**Uncharacterized protein (LDBPK_322120) in Leishmania donovani**

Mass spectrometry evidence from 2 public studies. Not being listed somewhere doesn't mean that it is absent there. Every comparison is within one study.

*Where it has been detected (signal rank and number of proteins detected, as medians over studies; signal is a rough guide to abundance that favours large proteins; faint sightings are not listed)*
- axenic amastigotes | no. 1500 of 2500 (1 study)
- cultured cells | no. 3800 of 5900 (1 study)

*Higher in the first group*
- Leishmania donovani ornithine decarboxylase deletion (del-odc) promastigotes | 24 h putrescine starvation vs putrescine-supplemented 0 h | 1.8x (n=3)